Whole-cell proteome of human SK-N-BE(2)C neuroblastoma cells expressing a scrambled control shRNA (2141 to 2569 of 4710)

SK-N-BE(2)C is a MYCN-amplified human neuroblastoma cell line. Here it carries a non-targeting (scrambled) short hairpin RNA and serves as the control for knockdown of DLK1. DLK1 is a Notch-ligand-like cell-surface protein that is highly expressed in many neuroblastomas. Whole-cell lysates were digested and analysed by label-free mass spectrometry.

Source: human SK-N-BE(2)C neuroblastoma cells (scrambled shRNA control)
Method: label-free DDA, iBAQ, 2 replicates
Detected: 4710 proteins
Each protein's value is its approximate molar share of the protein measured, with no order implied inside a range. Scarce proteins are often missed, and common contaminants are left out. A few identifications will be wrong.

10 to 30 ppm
AAGAB Alpha- and gamma-adaptin-binding protein p34
ABCF3 ATP-binding cassette sub-family F member 3
ABHD12 Lysophosphatidylserine lipase ABHD12
ABI2 Abl interactor 2
ABRAXAS2 BRISC complex subunit Abraxas 2
ABT1 Activator of basal transcription 1
ACADVL Very long-chain specific acyl-CoA dehydrogenase, mitochondrial
ACOT13 Acyl-coenzyme A thioesterase 13
ACSL4 Long-chain-fatty-acid--CoA ligase 4
ACTR10 Actin-related protein 10
ACTR3B Actin-related protein 3B
ADI1 Acireductone dioxygenase
AGL Glycogen debranching enzyme
AGO2 Protein argonaute-2
AHNAK Neuroblast differentiation-associated protein AHNAK
AIDA Axin interactor, dorsalization-associated protein
AKR1C1 Aldo-keto reductase family 1 member C1
AKT1 RAC-alpha serine/threonine-protein kinase
ALDH1L2 Mitochondrial 10-formyltetrahydrofolate dehydrogenase
ALDH4A1 Delta-1-pyrroline-5-carboxylate dehydrogenase, mitochondrial
ANAPC16 Anaphase-promoting complex subunit 16
ANAPC7 Anaphase-promoting complex subunit 7
AP1B1 AP-1 complex subunit beta-1
AP3B1 AP-3 complex subunit beta-1
AP3D1 AP-3 complex subunit delta-1
APIP Methylthioribulose-1-phosphate dehydratase
ARID1A AT-rich interactive domain-containing protein 1A
ARMC6 Armadillo repeat-containing protein 6
ARVCF Splicing regulator ARVCF
ASF1B Histone chaperone ASF1B
ATAD1 Outer mitochondrial transmembrane helix translocase
ATL2 Atlastin-2
ATP13A1 Endoplasmic reticulum transmembrane helix translocase
ATP2C1 Calcium-transporting ATPase type 2C member 1
ATP6AP2 Renin receptor
ATXN2 Ataxin-2
B2M Beta-2-microglobulin
BABAM2 BRISC and BRCA1-A complex member 2
BACC1 BPTF-associated chromatin complex component 1
BCHE Cholinesterase
BCKDHB 2-oxoisovalerate dehydrogenase subunit beta, mitochondrial
BMS1 Ribosome biogenesis protein BMS1 homolog
BRAT1 Integrator complex assembly factor BRAT1
BUD23 18S rRNA (guanine-N(7))-methyltransferase
C19orf25 UPF0449 protein C19orf25
C19orf53 Leydig cell tumor 10 kDa protein homolog
C8orf33 UPF0488 protein C8orf33
CACNA2D1 Voltage-dependent calcium channel subunit alpha-2/delta-1
CAMK2G/CAMK2B Calcium/calmodulin-dependent protein kinase type II subunit gamma
CAMKV CaM kinase-like vesicle-associated protein
CARS1 Cysteine--tRNA ligase, cytoplasmic
CBX8 Chromobox protein homolog 8
CCDC12 Coiled-coil domain-containing protein 12
CCDC134 Coiled-coil domain-containing protein 134
CCDC25 Coiled-coil domain-containing protein 25
CCDC6 Coiled-coil domain-containing protein 6
CDC26 Anaphase-promoting complex subunit CDC26
CDC40 Pre-mRNA-processing factor 17
CDC42EP4 Cdc42 effector protein 4
CDC42SE1 CDC42 small effector protein 1
CDIPT CDP-diacylglycerol--inositol 3-phosphatidyltransferase
CERT1 Ceramide transfer protein
CFAP20 Cilia- and flagella-associated protein 20
CGGBP1 CGG triplet repeat-binding protein 1
CHID1 Chitinase domain-containing protein 1
CHMP1A Charged multivesicular body protein 1a
CHP1 Calcineurin B homologous protein 1
CKAP5 Cytoskeleton-associated protein 5
CLPB Mitochondrial disaggregase
CLPX ATP-dependent clpX-like chaperone, mitochondrial
CMAS N-acylneuraminate cytidylyltransferase
CNOT1 CCR4-NOT transcription complex subunit 1
CNOT2 CCR4-NOT transcription complex subunit 2
CNOT7 CCR4-NOT transcription complex subunit 7
CNP 2',3'-cyclic-nucleotide 3'-phosphodiesterase
CNRIP1 CB1 cannabinoid receptor-interacting protein 1
COA3 Cytochrome c oxidase assembly factor 3 homolog, mitochondrial
COA7 Cytochrome c oxidase assembly factor 7
COQ5 2-methoxy-6-polyprenyl-1,4-benzoquinol methylase, mitochondrial
COQ6 Ubiquinone biosynthesis monooxygenase COQ6, mitochondrial
COTL1 Coactosin-like protein
COX7A2L Cytochrome c oxidase subunit 7A2-like, mitochondrial
CPPED1 Serine/threonine-protein phosphatase CPPED1
CPSF2 Cleavage and polyadenylation specificity factor subunit 2
CPSF7 Cleavage and polyadenylation specificity factor subunit 7
CRABP2 Cellular retinoic acid-binding protein 2
CREB1 Cyclic AMP-responsive element-binding protein 1
CRNKL1 Crooked neck-like protein 1
CSTF2 Cleavage stimulation factor subunit 2
CUL2 Cullin-2
CUL5 Cullin-5
CWF19L1 CWF19-like protein 1
CYB561 Transmembrane ascorbate-dependent reductase CYB561
CYFIP1 Cytoplasmic FMR1-interacting protein 1
CZIB CXXC motif containing zinc binding protein
DAXX Death domain-associated protein 6
DBR1 Lariat debranching enzyme
DCTN3 Dynactin subunit 3
DCTN4 Dynactin subunit 4
DDR2 Discoidin domain-containing receptor 2
DDX10 Probable ATP-dependent RNA helicase DDX10
DDX51 ATP-dependent RNA helicase DDX51
DDX52 Probable ATP-dependent RNA helicase DDX52
DFFA DNA fragmentation factor subunit alpha
DHTKD1 2-oxoadipate dehydrogenase complex component E1
DHX30 ATP-dependent RNA helicase DHX30
DNMT3A DNA (cytosine-5)-methyltransferase 3A
DOHH Deoxyhypusine hydroxylase
DUSP12 Dual specificity protein phosphatase 12
ECPAS Proteasome adapter and scaffold protein ECM29
ECSIT Evolutionarily conserved signaling intermediate in Toll pathway, mitochondrial
EEFSEC Selenocysteine-specific elongation factor
EIPR1 EARP and GARP complex-interacting protein 1
ELAVL4 ELAV-like protein 4
ELP1 Elongator complex protein 1
EMC3 ER membrane protein complex subunit 3
EMC4 ER membrane protein complex subunit 4
EMC7 Endoplasmic reticulum membrane protein complex subunit 7
EPB41 Protein 4.1
ESF1 ESF1 homolog
EXOSC8 Exosome complex component RRP43
FADD FAS-associated death domain protein
FAM118B Protein FAM118B
FAM120A Constitutive coactivator of PPAR-gamma-like protein 1
FASTKD2 FAST kinase domain-containing protein 2, mitochondrial
FBXO22 F-box only protein 22
FKBP11 Peptidyl-prolyl cis-trans isomerase FKBP11
FKBP14 Peptidyl-prolyl cis-trans isomerase FKBP14
FLNB Filamin-B
FLNC Filamin-C
FLYWCH2 FLYWCH family member 2
FNTA Protein farnesyltransferase/geranylgeranyltransferase type-1 subunit alpha
FOXK1 Forkhead box protein K1
FSD1 Fibronectin type III and SPRY domain-containing protein 1
FTH1 Ferritin heavy chain
FTO Alpha-ketoglutarate-dependent dioxygenase FTO
GALK1 Galactokinase
GAPVD1 GTPase-activating protein and VPS9 domain-containing protein 1
GATAD2A Transcriptional repressor p66-alpha
GDPD1 Lysophospholipase D GDPD1
GEMIN7 Gem-associated protein 7
GGH Gamma-glutamyl hydrolase
GID8 Glucose-induced degradation protein 8 homolog
GIGYF2 GRB10-interacting GYF protein 2
GINS2 DNA replication complex GINS protein PSF2
GINS4 DNA replication complex GINS protein SLD5
GIPC1 PDZ domain-containing protein GIPC1
GMPPA Mannose-1-phosphate guanylyltransferase regulatory subunit alpha
GMPPB Mannose-1-phosphate guanylyltransferase catalytic subunit beta
GNA13 Guanine nucleotide-binding protein subunit alpha-13
GNL1 Guanine nucleotide-binding protein-like 1
GOLPH3 Golgi phosphoprotein 3
GOSR2 Golgi SNAP receptor complex member 2
GPATCH4 G patch domain-containing protein 4
GPN3 GPN-loop GTPase 3
GRIPAP1 GRIP1-associated protein 1
GSK3B Glycogen synthase kinase-3 beta
GSS Glutathione synthetase
GTF2F2 General transcription factor IIF subunit 2
GTF3C1 General transcription factor 3C polypeptide 1
GTF3C5 General transcription factor 3C polypeptide 5
HAND2 Heart- and neural crest derivatives-expressed protein 2
HBS1L HBS1-like protein
HDHD2 Haloacid dehalogenase-like hydrolase domain-containing protein 2
HGS Hepatocyte growth factor-regulated tyrosine kinase substrate
HK2 Hexokinase-2
HMBOX1 Homeobox-containing protein 1
HMG20A High mobility group protein 20A
HMGN1 Non-histone chromosomal protein HMG-14
HNRNPLL Heterogeneous nuclear ribonucleoprotein L-like
HPF1 Histone PARylation factor 1
HSPA14 Heat shock 70 kDa protein 14
HUWE1 E3 ubiquitin-protein ligase HUWE1
ICAM2 Intercellular adhesion molecule 2
IGF2R Cation-independent mannose-6-phosphate receptor
IGFBP2 Insulin-like growth factor-binding protein 2
IRF2BPL Probable E3 ubiquitin-protein ligase IRF2BPL
ISCU Iron-sulfur cluster assembly enzyme ISCU
ITPK1 Inositol-tetrakisphosphate 1-kinase
IVNS1ABP Influenza virus NS1A-binding protein
JMJD6 Bifunctional arginine demethylase and lysyl-hydroxylase JMJD6
KNOP1 Lysine-rich nucleolar protein 1
KPNA3 Importin subunit alpha-4
KRI1 Protein KRI1 homolog
KYAT3 Kynurenine--oxoglutarate transaminase 3
LARP4 La-related protein 4
LARP7 La-related protein 7
LCLAT1 Lysocardiolipin acyltransferase 1
LCMT1 Leucine carboxyl methyltransferase 1
LDAH Lipid droplet-associated hydrolase
LIPA Lysosomal acid lipase/cholesteryl ester hydrolase
LRWD1 Leucine-rich repeat and WD repeat-containing protein 1
LSM14A Protein LSM14 homolog A
LSM14B Protein LSM14 homolog B
LSS Lanosterol synthase
LUC7L Putative RNA-binding protein Luc7-like 1
LYPLAL1 Lysophospholipase-like protein 1
MAB21L1 Putative nucleotidyltransferase MAB21L1
MACROD1 ADP-ribose glycohydrolase MACROD1
MAP2K1 Dual specificity mitogen-activated protein kinase kinase 1
MAPK14 Mitogen-activated protein kinase 14
MARS2 Methionine--tRNA ligase, mitochondrial
MAVS Mitochondrial antiviral-signaling protein
MCAT Malonyl-CoA-acyl carrier protein transacylase, mitochondrial
MCRIP2 MAPK regulated corepressor interacting protein 2
MDP1 Magnesium-dependent phosphatase 1
MFF Mitochondrial fission factor
MICOS13 MICOS complex subunit MIC13
MKI67 Proliferation marker protein Ki-67
MLST8 Target of rapamycin complex subunit LST8
MMS19 MMS19 nucleotide excision repair protein homolog
MORF4L1 Mortality factor 4-like protein 1
MPHOSPH10 U3 small nucleolar ribonucleoprotein protein MPP10
MRPL1 Large ribosomal subunit protein uL1m
MRPL18 Large ribosomal subunit protein uL18m
MRPL20 Large ribosomal subunit protein bL20m
MRPL28 Large ribosomal subunit protein bL28m
MRPL42 Large ribosomal subunit protein mL42
MRPL48 Large ribosomal subunit protein mL48
MRPS16 Small ribosomal subunit protein bS16m
MRPS18A Large ribosomal subunit protein mL66
MRPS35 Small ribosomal subunit protein mS35
MSTO1 Protein misato homolog 1
MTCH1 Mitochondrial carrier homolog 1
MVK Mevalonate kinase
NAGA Alpha-N-acetylgalactosaminidase
NCDN Neurochondrin
NCKAP1 Nck-associated protein 1
NDC1 Nucleoporin NDC1
NDUFB7 NADH dehydrogenase [ubiquinone] 1 beta subcomplex subunit 7
NDUFC2/NDUFC2-KCTD14 NADH dehydrogenase [ubiquinone] 1 subunit C2
NELFA Negative elongation factor A
NELFCD Negative elongation factor C/D
NFS1 Cysteine desulfurase
NFU1 NFU1 iron-sulfur cluster scaffold homolog, mitochondrial
NGDN Neuroguidin
NHLRC2 NHL repeat-containing protein 2
NMD3 60S ribosomal export protein NMD3
NME4 Nucleoside diphosphate kinase, mitochondrial
NOL11 Nucleolar protein 11
NOP14 Nucleolar protein 14
NOP9 Nucleolar protein 9
NOVA2 RNA-binding protein Nova-2
NR2C2AP Nuclear receptor 2C2-associated protein
NRBP1 Nuclear receptor-binding protein
NRDC Nardilysin
NT5C3A Cytosolic 5'-nucleotidase 3A
NUDCD3 NudC domain-containing protein 3
NUDT1 Oxidized purine nucleoside triphosphate hydrolase
NUDT4 Diphosphoinositol polyphosphate phosphohydrolase 2
NUF2 Kinetochore protein Nuf2
NUFIP2 FMR1-interacting protein NUFIP2
NUP107 Nuclear pore complex protein Nup107
NUP210 Nuclear pore membrane glycoprotein 210
NUP214 Nuclear pore complex protein Nup214
NUP58 Nucleoporin p58/p45
NUP88 Nuclear pore complex protein Nup88
NXF1 Nuclear RNA export factor 1
OGA Protein O-GlcNAcase
OGFOD1 Prolyl 3-hydroxylase OGFOD1
ORC5 Origin recognition complex subunit 5
OSBPL3 Oxysterol-binding protein-related protein 3
OXA1L Mitochondrial inner membrane protein OXA1L
PAF1 RNA polymerase II-associated factor 1 homolog
PAPSS1 Bifunctional 3'-phosphoadenosine 5'-phosphosulfate synthase 1
PCLAF PCNA-associated factor
PDLIM3 PDZ and LIM domain protein 3
PDRG1 p53 and DNA damage-regulated protein 1
PDS5B Sister chromatid cohesion protein PDS5 homolog B
PELO Protein pelota homolog
PFKL ATP-dependent 6-phosphofructokinase, liver type
PGM1 Phosphoglucomutase-1
PGM2 Phosphopentomutase
PGM3 Phosphoacetylglucosamine mutase
PHAX Phosphorylated adapter RNA export protein
PIP4K2B Phosphatidylinositol 5-phosphate 4-kinase type-2 beta
PLBD2 Putative phospholipase B-like 2
PLIN3 Perilipin-3
PLRG1 Pleiotropic regulator 1
PMM2 Phosphomannomutase 2
POLD1 DNA polymerase delta catalytic subunit
POLDIP2 Polymerase delta-interacting protein 2
POLR1D DNA-directed RNA polymerases I and III subunit RPAC2
POLR1E DNA-directed RNA polymerase I subunit RPA49
POLR2A DNA-directed RNA polymerase II subunit RPB1
POLR2C DNA-directed RNA polymerase II subunit RPB3
POLR2G DNA-directed RNA polymerase II subunit RPB7
POLR2M DNA-directed RNA polymerase II subunit GRINL1A, isoforms 4/5
PPFIBP1 Liprin-beta-1
PPM1A Protein phosphatase 1A
PPM1B Protein phosphatase 1B
PPP1R11 E3 ubiquitin-protein ligase PPP1R11
PPP2R1B Serine/threonine-protein phosphatase 2A 65 kDa regulatory subunit A beta isoform
PPP2R5E Serine/threonine-protein phosphatase 2A 56 kDa regulatory subunit epsilon isoform
PPP4R2 Serine/threonine-protein phosphatase 4 regulatory subunit 2
PPP6R3 Serine/threonine-protein phosphatase 6 regulatory subunit 3
PRIM1 DNA primase small subunit
PRKACB cAMP-dependent protein kinase catalytic subunit beta
PRKAR1A cAMP-dependent protein kinase type I-alpha regulatory subunit
PRKRA Interferon-inducible double-stranded RNA-dependent protein kinase activator A
PRRC2C Protein PRRC2C
PTBP3 Polypyrimidine tract-binding protein 3
PTK2 Focal adhesion kinase 1
PURB Transcriptional regulator protein Pur-beta
PYCR3 Pyrroline-5-carboxylate reductase 3
QTRT2 Queuine tRNA-ribosyltransferase accessory subunit 2
RAB3D Ras-related protein Rab-3D
RABIF Guanine nucleotide exchange factor MSS4
RABL3 Rab-like protein 3
RANBP2 E3 SUMO-protein ligase RanBP2
RAVER1 Ribonucleoprotein PTB-binding 1
RBM17 Splicing factor 45
RBM22 Pre-mRNA-splicing factor RBM22
RBMS1 RNA-binding motif, single-stranded-interacting protein 1
RCC1L RCC1-like G exchanging factor-like protein
RDH14 Retinol dehydrogenase 14
RET Proto-oncogene tyrosine-protein kinase receptor Ret
RFK Riboflavin kinase
RIOX2 Ribosomal oxygenase 2
RPAP3 RNA polymerase II-associated protein 3
RPF1 Ribosome production factor 1
RPL26L1 Ribosomal protein uL24-like
RPRD1A Regulation of nuclear pre-mRNA domain-containing protein 1A
RPS19BP1 Active regulator of SIRT1
RRP7A Ribosomal RNA-processing protein 7 homolog A
RRP8 Ribosomal RNA-processing protein 8
RSF1 Remodeling and spacing factor 1
RUFY3 Protein RUFY3
SAFB2 Scaffold attachment factor B2
SAP30BP SAP30-binding protein
SCAF4 SR-related and CTD-associated factor 4
SCD Stearoyl-CoA desaturase
SCG2 Secretogranin-2
SCO2 Protein SCO2 homolog, mitochondrial
SCRIB Protein scribble homolog
SEC23IP SEC23-interacting protein
SEC24D Protein transport protein Sec24D
SELENOF Selenoprotein F
SEPTIN8 Septin-8
SETD7 Histone-lysine N-methyltransferase SETD7
SEZ6L2 Seizure 6-like protein 2
SF3B4 Splicing factor 3B subunit 4
SH3BGRL Adapter SH3BGRL
SH3GLB2 Endophilin-B2
SHC1 SHC-transforming protein 1
SKIC3 Superkiller complex protein 3
SLC25A1 Tricarboxylate transport protein, mitochondrial
SLC4A1AP Kanadaptin
SLC5A6 Sodium-dependent multivitamin transporter
SLTM SAFB-like transcription modulator
SMARCC2 SWI/SNF complex subunit SMARCC2
SON Protein SON
SP1 Transcription factor Sp1
SPOUT1 28S rRNA (uridine-N(3))-methyltransferase
SRRM1 Serine/arginine repetitive matrix protein 1
SS18 Protein SSXT
SSBP3 Single-stranded DNA-binding protein 3
STAG2 Cohesin subunit SA-2
STK39 STE20/SPS1-related proline-alanine-rich protein kinase
STRBP Spermatid perinuclear RNA-binding protein
STX16 Syntaxin-16
STX7 Syntaxin-7
SUGP2 SURP and G-patch domain-containing protein 2
SUMF2 Inactive C-alpha-formylglycine-generating enzyme 2
SUN1 SUN domain-containing protein 1
SUPT6H Transcription elongation factor SPT6
SURF6 Surfeit locus protein 6
SYAP1 Synapse-associated protein 1
SYMPK Symplekin
SYNPO2 Synaptopodin-2
SYPL1 Synaptophysin-like protein 1
TAB1 TGF-beta-activated kinase 1 and MAP3K7-binding protein 1
TAGLN3 Transgelin-3
TBCC Tubulin-specific chaperone C
TBCE Tubulin-specific chaperone E
TCF12 Transcription factor 12
TCF4 Transcription factor 4
TDRKH Tudor and KH domain-containing protein
TERF2 Telomeric repeat-binding factor 2
TERF2IP Telomeric repeat-binding factor 2-interacting protein 1
THEM6 Protein THEM6
THOC1 THO complex subunit 1
THOC2 THO complex subunit 2
THOC6 THO complex subunit 6
TIMM23/TIMM23B Mitochondrial import inner membrane translocase subunit Tim23
TIMMDC1 Complex I assembly factor TIMMDC1, mitochondrial
TLE5 TLE family member 5
TM9SF2 Transmembrane 9 superfamily member 2
TM9SF3 Transmembrane 9 superfamily member 3
TMEM11 Transmembrane protein 11, mitochondrial
TMEM70 Transmembrane protein 70, mitochondrial
TMOD3 Tropomodulin-3
TMUB1 Transmembrane and ubiquitin-like domain-containing protein 1
TOP2B DNA topoisomerase 2-beta
TPX2 Targeting protein for Xklp2
TRMT1 tRNA (guanine(26)-N(2))-dimethyltransferase
TRMT61A tRNA (adenine(58)-N(1))-methyltransferase catalytic subunit TRMT61A
TSPYL5 Testis-specific Y-encoded-like protein 5
TYMS Thymidylate synthase
UBA6 Ubiquitin-like modifier-activating enzyme 6
UBAP2 Ubiquitin-associated protein 2
UBFD1 Ubiquitin domain-containing protein UBFD1
UBL4A Ubiquitin-like protein 4A
UBR7 Putative E3 ubiquitin-protein ligase UBR7
UFSP2 Ufm1-specific protease 2
UGGT1 UDP-glucose:glycoprotein glucosyltransferase 1
UNC93B1 Protein unc-93 homolog B1
UQCC6 Ubiquinol-cytochrome c reductase complex assembly factor 6
USP15 Ubiquitin carboxyl-terminal hydrolase 15
UTP20 Small subunit processome component 20 homolog
UTP23 rRNA-processing protein UTP23 homolog
UTP3 Something about silencing protein 10
VAMP2 Vesicle-associated membrane protein 2
VCL Vinculin
VPS26B Vacuolar protein sorting-associated protein 26B
VPS45 Vacuolar protein sorting-associated protein 45
WDR18 WD repeat-containing protein 18
WDR4 tRNA (guanine-N(7)-)-methyltransferase non-catalytic subunit WDR4
WDR46 WD repeat-containing protein 46
WDR74 WD repeat-containing protein 74
XRCC1 DNA repair protein XRCC1
YARS2 Tyrosine--tRNA ligase, mitochondrial
ZBTB8OS Protein archease
ZC3H15 Zinc finger CCCH domain-containing protein 15
ZC3HC1 Zinc finger C3HC-type protein 1
ZFR Zinc finger RNA-binding protein
ZNRD2 Protein ZNRD2
ZRANB2 Zinc finger Ran-binding domain-containing protein 2
ZYX Zyxin